# macroh2a2 – Core histone macro-H2A in Danio rerio [Q4V914]

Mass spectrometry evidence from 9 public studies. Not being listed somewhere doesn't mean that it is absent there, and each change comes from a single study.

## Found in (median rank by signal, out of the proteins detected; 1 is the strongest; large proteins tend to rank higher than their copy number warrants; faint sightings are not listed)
- sperm [no. 60 of 4700 (1 study)]
- testis [no. 140 of 1100 (1 study)]
- gut [no. 200 of 480 (1 study)]
- heart [no. 330 of 1200 (1 study)]
- telencephalon [no. 290 of 700 (1 study)]
- PAC2 cells [no. 980 of 6400 (1 study)]
- tectum and habenula [no. 450 of 720 (1 study)]
- gastrointestinal tract [no. 690 of 1700 (1 study)]
- eye [no. 960 of 2700 (1 study)]
- liver [no. 1400 of 5200 (1 study)]

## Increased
- day 14 (stationary phase) vs day 8 (exponential phase) [zebrafish PAC2 embryonic cell line cultured cells]: 1.6× (n=4)
- day 28 (late stationary phase) vs day 4 (early exponential phase) [zebrafish PAC2 embryonic cell line cultured cells]: 3.6× (n=3)
- day 18 (early stationary phase) vs day 7 (mid-exponential phase) [zebrafish PAC2 embryonic cell line cultured cells]: 2.6× (n=3)